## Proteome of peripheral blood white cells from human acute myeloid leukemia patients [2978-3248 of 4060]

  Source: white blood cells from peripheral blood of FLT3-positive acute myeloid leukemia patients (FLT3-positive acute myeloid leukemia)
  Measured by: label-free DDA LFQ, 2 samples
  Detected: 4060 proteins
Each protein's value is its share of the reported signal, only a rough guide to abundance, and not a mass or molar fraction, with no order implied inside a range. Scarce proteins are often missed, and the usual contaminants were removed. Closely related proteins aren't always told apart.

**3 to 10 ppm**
AAK1 (AP2-associated protein kinase 1); AARS2 (Alanine--tRNA ligase, mitochondrial); ABCC1 (Multidrug resistance-associated protein 1); ABCD3 (ATP-binding cassette sub-family D member 3); ACAD8 (Isobutyryl-CoA dehydrogenase, mitochondrial); ADAM17 (ADAM17 protein); AFF1 (AF4/FMR2 family member 1); AGAP2 (Arf-GAP with GTPase, ANK repeat and PH domain-containing protein 2); AGMAT (Guanidino acid hydrolase, mitochondrial); AIF1L (Allograft inflammatory factor 1-like); ALDOC (Fructose-bisphosphate aldolase C); ALG11 (GDP-Man:Man(3)GlcNAc(2)-PP-Dol alpha-1,2-mannosyltransferase); ANKHD1 (Ankyrin repeat and KH domain-containing protein 1); ANKRD13A (Ankyrin repeat domain-containing protein 13A); ANKRD44 (Serine/threonine-protein phosphatase 6 regulatory ankyrin repeat subunit B); ANXA5 (Annexin A5); APOBEC3G (DNA dC->dU-editing enzyme APOBEC-3G); ARFGAP3 (ADP-ribosylation factor GTPase-activating protein 3); ARID2 (AT-rich interactive domain-containing protein 2); ARIH2 (E3 ubiquitin-protein ligase ARIH2); ARMC1 (Armadillo repeat-containing protein 1); ARMT1 (Damage-control phosphatase ARMT1); ATAD2 (ATPase family AAA domain-containing protein 2).
ATP1B3 (Sodium/potassium-transporting ATPase subunit beta-3); ATP6AP1 (V-type proton ATPase subunit S1); ATPAF1 (ATP synthase mitochondrial F1 complex assembly factor 1); ATXN2 (Ataxin-2); BCL11A (BCL11 transcription factor A); BICD2 (Protein bicaudal D homolog 2); BNIP2/ATCAY (BCL2/adenovirus E1B 19 kDa protein-interacting protein 2); BPTF (Nucleosome-remodeling factor subunit BPTF); BRAT1 (Integrator complex assembly factor BRAT1); BRK1 (Protein BRICK1); C2CD5 (C2 domain-containing protein 5); CACTIN (Splicing factor Cactin); CAMLG (Guided entry of tail-anchored proteins factor CAMLG); CBR4 (3-oxoacyl-[acyl-carrier-protein] reductase); CBX8 (Chromobox protein homolog 8); CCDC134 (Coiled-coil domain-containing protein 134); CCDC97 (Coiled-coil domain-containing protein 97); CCNK (Cyclin-K); CENPV (Centromere protein V); CERT1 (Ceramide transfer protein); CHD1 (Chromodomain-helicase-DNA-binding protein 1); CHRAC1 (Chromatin accessibility complex protein 1); CLIP1 (CAP-Gly domain-containing linker protein 1).
CLTB (Clathrin light chain B); CNOT3 (CCR4-NOT transcription complex subunit 3); CNST (Consortin); COMMD2 (COMM domain-containing protein 2); COQ7 (NADPH-dependent 3-demethoxyubiquinone 3-hydroxylase, mitochondrial); CRBN (Protein cereblon); CTDSPL2 (CTD small phosphatase-like protein 2); CYFIP2 (Cytoplasmic FMR1-interacting protein 2); CYRIA (CYFIP-related Rac1 interactor A); DAGLB (Diacylglycerol lipase-beta); DCAKD (Dephospho-CoA kinase domain-containing protein); DCTN6 (Dynactin subunit 6); DDX10 (Probable ATP-dependent RNA helicase DDX10); DDX56 (Probable ATP-dependent RNA helicase DDX56); DFFB (DNA fragmentation factor subunit beta); DHX16 (Pre-mRNA-splicing factor ATP-dependent RNA helicase DHX16); DHX36 (ATP-dependent DNA/RNA helicase DHX36); DIAPH2 (Protein diaphanous homolog 2); DIP2B (Disco-interacting protein 2 homolog B); DMXL2 (DmX-like protein 2); DOCK7 (Dedicator of cytokinesis protein 7); DPH1 (2-(3-amino-3-carboxypropyl)histidine synthase subunit 1); DPP9 (Dipeptidyl peptidase 9).
DUSP12 (Dual specificity protein phosphatase 12); EEF2K (Eukaryotic elongation factor 2 kinase); EML4 (Echinoderm microtubule-associated protein-like 4); ENG (Endoglin); ERG28 (Ergosterol biosynthetic protein 28 homolog); EXOSC3 (Exosome complex component RRP40); FAF1 (FAS-associated factor 1); FAM3C (Protein FAM3C); FAM50A (Protein FAM50A); FAM91A1 (Protein FAM91A1); FAM98A (Protein FAM98A); FCF1 (rRNA-processing protein FCF1 homolog); FGFR1OP2 (FGFR1 oncogene partner 2); FIBP (Acidic fibroblast growth factor intracellular-binding protein); FIS1 (Mitochondrial fission 1 protein); FKBP8 (Peptidyl-prolyl cis-trans isomerase FKBP8); FLYWCH2 (FLYWCH family member 2); FTL (Ferritin light chain); FUCA1 (Tissue alpha-L-fucosidase); FUCA2 (Plasma alpha-L-fucosidase); GALK2 (N-acetylgalactosamine kinase); GALM (Galactose mutarotase); GALT (Galactose-1-phosphate uridylyltransferase).
GIMAP1 (GTPase IMAP family member 1); GLE1 (mRNA export factor GLE1); GLTP (Glycolipid transfer protein); GNG5 (Guanine nucleotide-binding protein G(I)/G(S)/G(O) subunit gamma-5); GNPDA2/GNPDA1 (Glucosamine-6-phosphate deaminase 2); GPKOW (G-patch domain and KOW motifs-containing protein); GPSM1 (G-protein-signaling modulator 1); GRAMD4 (GRAM domain-containing protein 4); GTF2B (Transcription initiation factor IIB); GTF3A (Transcription factor IIIA); GTF3C3 (General transcription factor 3C polypeptide 3); H1-0 (Histone H1.0); HBS1L (HBS1-like protein); HDHD5 (Haloacid dehalogenase-like hydrolase domain-containing 5); HEATR3 (HEAT repeat-containing protein 3); HGH1 (Protein HGH1 homolog); HIP1 (Huntingtin-interacting protein 1); HK2 (Hexokinase-2); HMBS (Porphobilinogen deaminase); HNMT (Histamine N-methyltransferase); HOXA10/HOXA9/HOXD10/… (Homeobox protein Hox-A10); HPSE (Heparanase); HS1BP3 (HCLS1-binding protein 3).
HTRA2 (Serine protease HTRA2, mitochondrial); IFI35 (Interferon-induced 35 kDa protein); IFT27 (Intraflagellar transport protein 27 homolog); IMP3 (U3 small nucleolar ribonucleoprotein protein IMP3); INTS10 (Integrator complex subunit 10); INTS7 (Integrator complex subunit 7); INTS8 (Integrator complex subunit 8); IPO11 (Importin-11); IRF3 (Interferon regulatory factor 3); ISCU (Iron-sulfur cluster assembly enzyme ISCU); ITGA5 (Integrin alpha-5); KDM2A (Lysine-specific demethylase 2A); KIAA1143 (Uncharacterized protein KIAA1143); KIAA2013 (Uncharacterized protein KIAA2013); LBP (Lipopolysaccharide-binding protein); LEO1 (RNA polymerase-associated protein LEO1); LIN7C/LIN7A (Protein lin-7 homolog C); LPCAT3 (Lysophospholipid acyltransferase 5); LPIN1 (Phosphatidate phosphatase LPIN1); MAP2K3 (Dual specificity mitogen-activated protein kinase kinase 3); MAPK3 (Mitogen-activated protein kinase 3); MEN1 (Menin); MIPEP (Mitochondrial intermediate peptidase).
MLYCD (Malonyl-CoA decarboxylase, mitochondrial); MMAB (Corrinoid adenosyltransferase MMAB); MMUT (Methylmalonyl-CoA mutase, mitochondrial); MPLKIP (M-phase-specific PLK1-interacting protein); MRPL14 (Large ribosomal subunit protein uL14m); MRPL24 (Large ribosomal subunit protein uL24m); MRPL27 (Large ribosomal subunit protein bL27m); MRPL28 (Large ribosomal subunit protein bL28m); MRPL57 (Large ribosomal subunit protein mL63); MRPL58 (Large ribosomal subunit protein mL62); MRPS30 (Large ribosomal subunit protein mL65); MRPS9 (Small ribosomal subunit protein uS9m); MT-ND5 (NADH-ubiquinone oxidoreductase chain 5); MTFR1L (Mitochondrial fission regulator 1-like); MYCBP2 (E3 ubiquitin-protein ligase MYCBP2); MYD88 (Myeloid differentiation primary response protein MyD88); MYO1B (Unconventional myosin-Ib); NABP2 (SOSS complex subunit B1); NACC1 (Nucleus accumbens-associated protein 1); NAXD (ATP-dependent (S)-NAD(P)H-hydrate dehydratase); NDUFS7 (NADH dehydrogenase [ubiquinone] iron-sulfur protein 7, mitochondrial); NEGR1 (Neuronal growth regulator 1); NFU1 (NFU1 iron-sulfur cluster scaffold homolog, mitochondrial).
NKRF (NF-kappa-B-repressing factor); NLRP2 (NACHT, LRR and PYD domains-containing protein 2); NOL8 (Nucleolar protein 8); NOP14 (Nucleolar protein 14); NOSIP (Nitric oxide synthase-interacting protein); NR3C1 (Glucocorticoid receptor); NSDHL (Sterol-4-alpha-carboxylate 3-dehydrogenase, decarboxylating); NSL1 (Kinetochore-associated protein NSL1 homolog); NT5C3A (Cytosolic 5'-nucleotidase 3A); NUMB (Protein numb homolog); OARD1 (ADP-ribose glycohydrolase OARD1); ODF2 (Outer dense fiber protein 2); OXSM (3-oxoacyl-[acyl-carrier-protein] synthase, mitochondrial); PARP4 (Protein mono-ADP-ribosyltransferase PARP4); PCF11 (Pre-mRNA cleavage complex 2 protein Pcf11); PDCL3 (Phosducin-like protein 3); PDE6D (Retinal rod rhodopsin-sensitive cGMP 3',5'-cyclic phosphodiesterase subunit delta); PDK1 ([Pyruvate dehydrogenase (acetyl-transferring)] kinase isozyme 1, mitochondrial); PDZD8 (PDZ domain-containing protein 8); PEA15 (Astrocytic phosphoprotein PEA-15); PEX14 (Peroxisomal membrane protein PEX14); PGGT1B (Geranylgeranyl transferase type-1 subunit beta); PIP4K2B (Phosphatidylinositol 5-phosphate 4-kinase type-2 beta).
PIP4K2C (Phosphatidylinositol 5-phosphate 4-kinase type-2 gamma); PLS3 (Plastin-3); POLB (DNA polymerase beta); POLG (DNA polymerase subunit gamma-1); POLR1D (DNA-directed RNA polymerases I and III subunit RPAC2); POLR1H (DNA-directed RNA polymerase I subunit RPA12); PPHLN1 (Periphilin-1); PPM1A (Protein phosphatase 1A); PPP4R3A (Serine/threonine-protein phosphatase 4 regulatory subunit 3A); PRKAA1 (5'-AMP-activated protein kinase catalytic subunit alpha-1); PRKAR2B (cAMP-dependent protein kinase type II-beta regulatory subunit); PTPRE (Receptor-type tyrosine-protein phosphatase epsilon); PUM2 (Pumilio homolog 2); PYCR3 (Pyrroline-5-carboxylate reductase 3); RAB3D (Ras-related protein Rab-3D); RABIF (Guanine nucleotide exchange factor MSS4); RAP2B/RAP2C/RAP2A (Ras-related protein Rap-2b); RAVER2 (Ribonucleoprotein PTB-binding 2); RFC4 (Replication factor C subunit 4); RGS10 (Regulator of G-protein signaling 10); RGS14 (Regulator of G-protein signaling 14); RIMOC1 (RAB7A-interacting MON1-CCZ1 complex subunit 1); RPL39P5/RPL39 (Putative ribosomal protein eL39-like 5).
RPP40 (Ribonuclease P protein subunit p40); RTF2 (Replication termination factor 2); RUSF1 (RUS family member 1); SAMD9 (Sterile alpha motif domain-containing protein 9); SAP130 (Histone deacetylase complex subunit SAP130); SAP30BP (SAP30-binding protein); SCFD2 (Sec1 family domain-containing protein 2); SCYL1 (N-terminal kinase-like protein); SDF2 (Stromal cell-derived factor 2); SEMA4D (Semaphorin-4D); SERPINA1 (Alpha-1-antitrypsin); SESN1 (Sestrin-1); SETDB1 (Histone-lysine N-methyltransferase SETDB1); SLC16A3 (Monocarboxylate transporter 4); SLC30A9 (Proton-coupled zinc antiporter SLC30A9, mitochondrial); SLC4A1 (Band 3 anion transport protein); SMIM20 (Small integral membrane protein 20); SNX17 (Sorting nexin-17); SPEN (Msx2-interacting protein); STAMBP (STAM-binding protein); STON2 (Stonin-2); SYAP1 (Synapse-associated protein 1); SYF2 (Pre-mRNA-splicing factor SYF2).
SYNGR2 (Synaptogyrin-2); TASOR (Protein TASOR); TBC1D10B (TBC1 domain family member 10B); TBC1D23 (TBC1 domain family member 23); THEM4 (Acyl-coenzyme A thioesterase THEM4); THEMIS2 (Protein THEMIS2); TLR2 (Toll-like receptor 2); TMED1 (Transmembrane emp24 domain-containing protein 1); TMEM214 (Transmembrane protein 214); TMEM245 (Transmembrane protein 245); TMEM65 (Transmembrane protein 65); TMT1B (Thiol S-methyltransferase TMT1B); TOE1 (Target of EGR1 protein 1); TOR2A (Torsin-2A); TRAPPC10 (Trafficking protein particle complex subunit 10); TREX1 (Three-prime repair exonuclease 1); TRIM65 (E3 ubiquitin-protein ligase TRIM65); TRMT1 (tRNA (guanine(26)-N(2))-dimethyltransferase); TSSC4 (Protein TSSC4); TTC19 (Tetratricopeptide repeat protein 19, mitochondrial); TUBGCP2 (Gamma-tubulin complex component 2); TXLNA (Alpha-taxilin); UBE3A (Ubiquitin-protein ligase E3A).
UBE3C (Ubiquitin-protein ligase E3C); UBL4A (Ubiquitin-like protein 4A); UBXN7 (UBX domain-containing protein 7); URI1 (Unconventional prefoldin RPB5 interactor 1); UTP6 (U3 small nucleolar RNA-associated protein 6 homolog); VPS37B (Vacuolar protein sorting-associated protein 37B); VPS4A (Vacuolar protein sorting-associated protein 4A); WDR26 (WD repeat-containing protein 26); WDR46 (WD repeat-containing protein 46); WDR48 (WD repeat-containing protein 48); WDR74 (WD repeat-containing protein 74); YIF1B (Protein YIF1B); YKT6 (Synaptobrevin homolog YKT6); ZC3H13 (Zinc finger CCCH domain-containing protein 13); ZCCHC8 (Zinc finger CCHC domain-containing protein 8); ZMYM3 (Zinc finger MYM-type protein 3); ZNF609 (Zinc finger protein 609); ZNF830 (Zinc finger protein 830).